Title: HEATR1 HEAT repeat-containing protein 1, Homo sapiens (entries 1 to 283 of 849)

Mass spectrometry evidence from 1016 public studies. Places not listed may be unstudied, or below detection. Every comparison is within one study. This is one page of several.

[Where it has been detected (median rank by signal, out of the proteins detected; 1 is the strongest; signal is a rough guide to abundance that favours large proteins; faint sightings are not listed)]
  A549 cells (Homo sapiens with Human adenovirus C serotype 5) | #90 of 5600 (1 study)
  LM2 cells | #120 of 7400 (1 study)
  OCI-Ly1 cells | #130 of 7900 (1 study)
  VM-Cub-1 cells | #74 of 2400 (1 study)
  cultured breast cell line | #150 of 6900 (1 study)
  MDA-MB-231-LM2 cells | #140 of 5600 (1 study)
  D283 Med cells | #190 of 9600 (1 study)
  K029A cells | #180 of 6600 (1 study)
  NCI-H929 cells | #220 of 8500 (1 study)
  MEL202 R625G-DEG cells | #220 of 7900 (1 study)
  SNU-C5 cells (Homo sapiens with Escherichia coli) | #240 of 9100 (1 study)
  NALM-6 cells | #240 of 8100 (1 study)
  SNU-C5 cells | #250 of 8000 (1 study)
  JJN-3 cells | #270 of 8400 (1 study)
  T2 cells | #200 of 4700 (1 study)
  fibroblasts (Homo sapiens with Human betaherpesvirus 5) | #250 of 6900 (1 study)
  NCI-H1568 cells | #260 of 7200 (1 study)
  N/TERT-1 keratinocytes | #260 of 6900 (1 study)
  iPS cells | #180 of 3400 (5 studies, 170 to 1200)
  embryonic stem cells | #290 of 7100 (6 studies, 130 to 2400)
  ovarian clear cell carcinoma cells | #270 of 6100 (1 study)
  A549 cells (Homo sapiens with Simian adenovirus Y25 with Severe acute respiratory syndrome coronavirus 2) | #290 of 6400 (1 study)
  HBLAK cells | #180 of 2400 (1 study)
  giant cell tumor of bone cells | #320 of 7000 (1 study)
  RCC4 cells | #320 of 6300 (1 study)
  KYSE-270 cells | #370 of 8300 (1 study)
  SF188 cells | #220 of 2800 (1 study)
  SW1710 cells | #210 of 2500 (1 study)
  GP2d cells | #330 of 6200 (1 study)
  TEX cells | #350 of 6800 (1 study)
  293T cells (Homo sapiens with Severe acute respiratory syndrome coronavirus 2) | #380 of 7600 (1 study)
  proximal tubular epithelial cells | #380 of 6400 (1 study)
  SU.86.86 cells | #440 of 7900 (1 study)
  1321N1 cells | #510 of 11000 (1 study)
  Flp-In T-REx 293 cells | #450 of 8300 (1 study)
  Huh7 cells (Homo sapiens with MERS coronavirus) | #410 of 6900 (1 study)
  prostate cancer cells | #430 of 7100 (3 studies, 430 to 1700)
  osteosarcoma cells | #440 of 7100 (1 study)
  MCF7 and T47D cells | #460 of 7400 (1 study)
  stem cell-derived cerebral organoids | #400 of 5600 (1 study)
  PSN1 cells | #510 of 8900 (1 study)
  cultured cancer cells | #500 of 8300 (1 study)
  THP-1 macrophages (Homo sapiens with Vaccinia virus) | #470 of 7200 (1 study)
  Huh7 cells (Homo sapiens with Severe acute respiratory syndrome coronavirus 2) | #500 of 7600 (1 study)
  Panc 10.05 cells | #420 of 5500 (1 study)
  iPSC-derived cardiac cells | #480 of 6800 (1 study)
  cervical squamous cell carcinoma cells | #470 of 6300 (1 study)
  Ewing sarcoma xenograft tumors (Homo sapiens with Mus musculus) | #440 of 5600 (1 study)
  CHP-212 cells | #260 of 1900 (1 study)
  SNU-423 cells | #490 of 6600 (1 study)
  TIG-3 cells | #500 of 6700 (1 study)
  MUTZ-3 cells | #400 of 4200 (1 study)
  A549-hACE2 cells (Homo sapiens with Severe acute respiratory syndrome coronavirus 2) | #520 of 6700 (1 study)
  urothelial cells | #550 of 7500 (1 study)
  CHME3 cells | #390 of 3800 (1 study)
  HPAC cells | #500 of 6100 (1 study)
  A549-hACE2 cells | #530 of 6700 (1 study)
  A549 cells (Homo sapiens with Influenza B virus) | #470 of 5300 (1 study)
  PLB-985 cells | #500 of 5900 (1 study)
  SIG-M5 cells | #500 of 5800 (1 study)
  SK-N-BE(2) cells (Homo sapiens with Human alphaherpesvirus 3) | #490 of 5600 (1 study)
  urothelial cells (Homo sapiens with BK polyomavirus) | #570 of 7500 (1 study)
  aortic smooth muscle cells | #490 of 5300 (1 study)
  HEL92.1.7 cells | #520 of 5800 (1 study)
  Huh7 cells (Homo sapiens with SARS coronavirus) | #560 of 6500 (1 study)
  KBM-7 cells | #600 of 7500 (1 study)
  embryoid bodies | #590 of 7200 (1 study)
  1BR3-hTERT cells | #600 of 7400 (1 study)
  KG-1 cells | #550 of 6000 (1 study)
  SD-1 cells | #540 of 5700 (1 study)
  naive pluripotent stem cells | #470 of 4300 (1 study)
  Hep3B2.1-7 cells | #590 of 6600 (1 study)
  HL-60 cells | #530 of 5400 (5 studies, 340 to 1800)
  SCC13 cells | #480 of 4400 (1 study)
  293T cells | #540 of 5400 (2 studies, 380 to 700)
  head and neck squamous cell carcinoma tumor | #700 of 9200 (1 study)
  BT-20 cells | #670 of 8100 (1 study)
  UM-UC-3 cells | #480 of 4100 (2 studies, 130 to 830)
  SKM-1 cells | #580 of 6000 (1 study)
  LNCaP AI cells | #610 of 6700 (1 study)
  JeKo-1 cells | #560 of 5500 (1 study)
  1411H cells | #340 of 2100 (1 study)
  dermal microvascular endothelial cells | #620 of 6700 (2 studies, 300 to 940)
  Kasumi-1 cells | #550 of 5200 (2 studies, 490 to 600)
  renal proximal tubular epithelial cells | #660 of 7500 (1 study)
  renal proximal tubular epithelial cells (Homo sapiens with BK polyomavirus) | #670 of 7500 (1 study)
  tumor pericytes | #580 of 5600 (1 study)
  HCCLM3 cells | #590 of 5800 (1 study)
  Patu-T cells | #400 of 2800 (1 study)
  ME-1 cells | #590 of 5800 (1 study)
  fibroblasts (Homo sapiens with Murine respirovirus) | #660 of 7300 (1 study)
  trophectoderm-like cells | #730 of 8600 (1 study)
  HaCaT cells (Homo sapiens with Human alphaherpesvirus 1) | #590 of 5800 (1 study)
  low-grade serous ovarian cancer cells | #470 of 3400 (1 study)
  MM6 cells | #630 of 5900 (1 study)
  BT-474 cells | #720 of 7700 (2 studies, 230 to 1200)
  MCF7-TR cells | #460 of 3100 (1 study)
  acute myeloid leukemia cells | #550 of 4300 (1 study)
  RKO cells | #630 of 5600 (8 studies, middle half 490 to 890)
  U1 cells (Homo sapiens with Human immunodeficiency virus 1) | #670 of 6400 (1 study)
  RH36 cells | #550 of 4300 (1 study)
  RS4;11 cells | #650 of 5800 (1 study)
  451Lu cells | #540 of 4000 (1 study)
  LS180 cells | #890 of 11000 (1 study)
  EOL-1 cells | #670 of 5900 (1 study)
  urothelial tumoroids | #550 of 3800 (1 study)
  NB1 cells | #810 of 8300 (2 studies, 340 to 1300)
  iPSC-derived neuronal cells | #780 of 7600 (1 study)
  HFFF-TERT fibroblasts (Homo sapiens with human cytomegalovirus) | #680 of 5800 (1 study)
  U937 cells | #660 of 5400 (6 studies, 420 to 1100)
  RMG-1 cells | #450 of 2500 (1 study)
  pancreatic cancer cells | #720 of 6300 (3 studies, 390 to 1900)
  A549 cells (Homo sapiens with Influenza A virus) | #760 of 7100 (4 studies, 310 to 2700)
  MIA PaCa-2 cells | #660 of 5200 (11 studies, middle half 470 to 1100)
  KG-1a cells | #710 of 6000 (1 study)
  HFFF2 cells (Homo sapiens with Human betaherpesvirus 5) | #760 of 6800 (1 study)
  MDA-MB-468 cells | #700 of 5600 (5 studies, 140 to 1300)
  induced pluripotent stem cells | #800 of 7300 (18 studies, middle half 350 to 1100)
  T-REx-293 cells | #790 of 7100 (2 studies, 660 to 910)
  ML-2 cells | #720 of 5800 (1 study)
  HCT116 cells | #690 of 5300 (33 studies, middle half 540 to 1000)
  OV231 cells | #800 of 7200 (1 study)
  LS1034 cells | #840 of 7900 (1 study)
  fibroblasts (Homo sapiens with human cytomegalovirus) | #770 of 6600 (1 study)
  UT-7 cells | #740 of 5900 (1 study)
  PL-21 cells | #740 of 5700 (1 study)
  RD cells | #880 of 7700 (2 studies, 820 to 930)
  gastric cancer cell lines | #870 of 7500 (1 study)
  MelJuSo cells | #720 of 5000 (2 studies, 630 to 800)
  LGG275 astrocytoma cells | #740 of 5300 (1 study)
  SET-2 cells | #780 of 5900 (1 study)
  A549-ACE2 cells (Homo sapiens with Severe acute respiratory syndrome coronavirus 2) | #760 of 5700 (3 studies, 470 to 1700)
  OCI-AML5 cells | #780 of 5900 (1 study)
  MDA-MB-435 cells | #460 of 2000 (1 study)
  testis | #770 of 5700 (1 study)
  U2OS cells | #720 of 5000 (19 studies, middle half 410 to 1100)
  SEM cells | #930 of 8100 (1 study)
  OMM2.3 cells | #590 of 3300 (1 study)
  A2780 cells | #890 of 7300 (3 studies, 610 to 940)
  cancer cell lines | #870 of 6900 (2 studies, 180 to 1600)
  MO3.13 cells | #520 of 2400 (2 studies, 410 to 630)
  HFFF-TERT fibroblasts (Homo sapiens with Human betaherpesvirus 5) | #880 of 7000 (2 studies, 860 to 900)
  glioma stem cells | #890 of 7000 (3 studies, 580 to 1300)
  mesangial cells | #890 of 6800 (1 study)
  CD4+ T cells | #950 of 7700 (2 studies, 420 to 1500)
  patient-derived tumoroids | #880 of 6600 (1 study)
  iPSC-derived neural cells | #990 of 8300 (1 study)
  kidney tubular epithelial cells | #1100 of 9200 (1 study)
  HFFF-TERT fibroblasts (Homo sapiens with Vaccinia virus) | #930 of 6900 (2 studies, 900 to 960)
  bladder cancer cell lines | #780 of 4900 (1 study)
  A549-ACE2 cells | #840 of 5700 (3 studies, 440 to 1600)
  HFFF-TERT fibroblasts | #930 of 6900 (2 studies, 910 to 960)
  BLM cells | #990 of 7700 (1 study)
  bone marrow mesenchymal stem cells | #860 of 5500 (2 studies, 420 to 1300)
  OCI-AML3 cells | #760 of 4300 (3 studies, 700 to 1300)
  DU145 cells | #910 of 6200 (2 studies, 460 to 1400)
  Mono-Mac-6 cells | #900 of 6000 (1 study)
  osteoblasts | #980 of 7100 (1 study)
  TT cells | #1000 of 8100 (1 study)
  HAP1 cells | #980 of 7000 (12 studies, middle half 370 to 1700)
  SUM159PT cells | #880 of 5600 (5 studies, 160 to 1900)
  KCNR cells | #1100 of 8700 (1 study)
  U-87 MG cells | #1000 of 7400 (3 studies, 930 to 1600)
  SeAx cells | #700 of 3500 (1 study)
  HPNE cells | #830 of 4900 (1 study)
  OCI-AML2 cells | #860 of 5200 (2 studies, 850 to 880)
  HepAD38 cells | #790 of 4400 (1 study)
  NCI-H23 cells | #880 of 5400 (2 studies, 770 to 1000)
  SH-SY5Y cells | #1100 of 7500 (13 studies, middle half 880 to 1600)
  RC-K8 cells | #1100 of 7800 (1 study)
  OVCAR-3 cells | #1200 of 8700 (2 studies, 1100 to 1200)
  BT-549 cells | #1000 of 7000 (3 studies, 760 to 1200)
  ChiPS4 cells | #780 of 3900 (1 study)
  HMC3 cells | #1100 of 8100 (2 studies, 540 to 1700)
  colorectal cancer organoids | #1000 of 6300 (2 studies, 180 to 1800)
  urothelial tumor cells | #780 of 3700 (1 study)
  GAMG cells | #1100 of 7000 (2 studies, 1000 to 1100)
  HEK293T cells | #930 of 5300 (45 studies, middle half 600 to 1400)
  LNCaP cells | #990 of 6000 (7 studies, 560 to 2600)
  iPSC-derived neurons | #1000 of 6300 (4 studies, 650 to 3100)
  MEG-01 cells | #1100 of 7300 (2 studies, 690 to 1500)
  A549 cells | #1000 of 6300 (27 studies, middle half 670 to 1700)
  SW1463 cells | #1200 of 8600 (1 study)
  HaCaT cells | #1100 of 7100 (4 studies, 510 to 2700)
  Caco-2 cells (Homo sapiens with Severe acute respiratory syndrome coronavirus 2) | #920 of 5100 (4 studies, 800 to 2100)
  EA.hy926 cells | #1200 of 7900 (2 studies, 820 to 1500)
  SW1990 cells | #1100 of 7000 (1 study)
  BE(2)-C cells | #970 of 5400 (2 studies, 780 to 1200)
  ES-2 cells | #920 of 4800 (1 study)
  RPMI-8226 cells | #1000 of 6200 (2 studies, 1000 to 1100)
  N/TERT keratinocytes | #910 of 4700 (1 study)
  H1792 cells | #720 of 2900 (1 study)
  K562 cells | #1100 of 6000 (22 studies, middle half 760 to 1500)
  Calu-3 cells | #1200 of 7400 (2 studies, 590 to 1800)
  A673 cells | #1100 of 5900 (2 studies, 400 to 1700)
  SK-MEL-147 cells | #1200 of 8000 (1 study)
  NT2 cells | #1100 of 6100 (2 studies, 1000 to 1100)
  WM239A cells | #1200 of 7200 (1 study)
  C1R cells | #660 of 2200 (1 study)
  MAST109 cells | #1300 of 8700 (1 study)
  SW620 cells | #1000 of 5000 (6 studies, 860 to 2000)
  HEK293 cells | #1100 of 6000 (46 studies, middle half 710 to 1600)
  LM3 cells | #1000 of 5300 (1 study)
  foreskin fibroblasts | #1200 of 7200 (1 study)
  PEO1 cells | #1100 of 6300 (1 study)
  A431 cells | #1300 of 7900 (3 studies, 880 to 2600)
  ACH-3P cells | #740 of 2600 (1 study)
  AsPC-1 cells | #1100 of 5300 (2 studies, 550 to 1600)
  A375 cells | #1100 of 5800 (13 studies, middle half 690 to 1500)
  HD-MB03 cells | #960 of 4300 (2 studies, 720 to 1200)
  Mast97 cells | #1400 of 8700 (1 study)
  A-498 cells | #1100 of 5300 (2 studies, 770 to 1400)
  U251 cells | #1200 of 6600 (2 studies, 1100 to 1300)
  Calu-3 cells (Homo sapiens with Severe acute respiratory syndrome coronavirus 2) | #1300 of 7400 (4 studies, 340 to 2100)
  SW480 cells | #1200 of 6500 (9 studies, middle half 970 to 1900)
  MCF10A cells | #1000 of 4500 (10 studies, middle half 540 to 1200)
  fibroblasts | #1200 of 6800 (5 studies, 410 to 3000)
  pluripotent stem cells | #1100 of 5600 (1 study)
  SCaBER cells | #1100 of 5400 (1 study)
  SK-MEL-28 cells | #1300 of 7000 (2 studies, 1000 to 1500)
  NIH:OVCAR-3 cells | #1100 of 4900 (1 study)
  H441 cells | #1300 of 7600 (3 studies, 630 to 1400)
  LUHMES cells | #1000 of 4700 (2 studies, 820 to 1300)
  HEL cells | #1100 of 5500 (1 study)
  SKOV3-IP1 cells | #1200 of 6300 (1 study)
  HFF-1 cells (Homo sapiens with Human betaherpesvirus 5) | #1100 of 5100 (1 study)
  MOLM-13 cells | #1100 of 4800 (4 studies, 690 to 2100)
  liver sinusoidal endothelial cells | #1300 of 6800 (1 study)
  COR-L24 cells | #1400 of 8500 (1 study)
  peripheral blood leukemia cells | #1200 of 5600 (3 studies, 940 to 1200)
  C-28/I2 cells | #960 of 3800 (1 study)
  HepG2 cells | #1200 of 6000 (20 studies, middle half 880 to 1600)
  A375R cells | #1200 of 5600 (1 study)
  pleura | #1200 of 5500 (1 study)
  THP-1 cells (Homo sapiens with Semliki Forest virus) | #1100 of 4900 (1 study)
  iPSC-derived cardiomyocyte differentiation culture | #1000 of 4400 (1 study)
  Jurkat cells | #1300 of 6300 (16 studies, middle half 970 to 1600)
  iPSC-derived endothelial cells | #1300 of 6700 (1 study)
  22Rv1 cells | #1200 of 5200 (7 studies, 340 to 3000)
  Ewing sarcoma cells | #1400 of 7300 (1 study)
  T-ALL cells | #1400 of 7500 (1 study)
  lymphoma cell lines | #1500 of 9100 (1 study)
  HT-29 cells | #1400 of 7100 (6 studies, 1000 to 1900)
  NT2-D1 cells | #1100 of 4800 (1 study)
  imBMEP-A cells | #970 of 3500 (1 study)
  DLD-1 cells | #1000 of 3800 (9 studies, middle half 980 to 1200)
  lentoid bodies | #1500 of 8700 (1 study)
  bone marrow plasma cells | #1300 of 5900 (1 study)
  Capan-2 cells | #1100 of 4900 (1 study)
  enteroids | #1300 of 6300 (1 study)
  2102Ep cells | #930 of 3200 (1 study)
  ACHN cells | #960 of 3400 (1 study)
  HT-1080 cells | #1200 of 5000 (5 studies, 320 to 1700)
  AML blasts | #1300 of 5800 (2 studies, 1100 to 1400)
  Huh7 cells | #1400 of 7300 (10 studies, middle half 990 to 1500)
  CD34+ hematopoietic stem/progenitor cells | #1400 of 7000 (1 study)
  OKF6/TERT1 cells | #1100 of 4100 (1 study)
  Panc-1 cells | #1300 of 5900 (7 studies, 220 to 1900)
  LP-1 cells | #1500 of 8100 (1 study)
  peripheral blood AML blasts | #1200 of 5500 (1 study)
  lymphoblastoid cells | #1000 of 3600 (2 studies, 260 to 1800)
  Merkel cell carcinoma xenograft tumor (Homo sapiens with Mus musculus) | #1700 of 11000 (1 study)
  NB4 cells | #1200 of 4900 (2 studies, 770 to 1600)
  BJ-5ta cells | #1400 of 6400 (1 study)
  placenta barrier model | #1400 of 7000 (1 study)
  LN-229 cells | #920 of 2900 (1 study)
  organotypic epidermis | #1400 of 6700 (1 study)
  neuroblastoma cells | #1100 of 3800 (1 study)
  HBEC3-KT cells | #1200 of 4600 (1 study)
  RT-112 cells | #880 of 2600 (2 studies, 200 to 1500)
  KM12 cells | #1300 of 5500 (2 studies, 490 to 2100)
  Burkitt lymphoma tumor | #1200 of 4900 (1 study)
  cholangiocytes | #1500 of 7500 (1 study)
  HFFF2 cells | #1400 of 6700 (1 study)
  H4 cells | #1300 of 5100 (1 study)
  IGROV1 cells | #1300 of 5200 (1 study)
  JHOC-5 cells | #1500 of 6900 (2 studies, 1400 to 1500)
  Caki-1 cells | #1000 of 3400 (1 study)
  PNT1A cells | #1300 of 5300 (1 study)
  hCMEC/D3 cells | #1300 of 5500 (2 studies, 750 to 1900)
  PC-3 cells | #1400 of 5800 (10 studies, middle half 1000 to 2300)
  endothelial cells | #1200 of 4300 (1 study)
  Ramos cells | #1200 of 4300 (4 studies, 530 to 2700)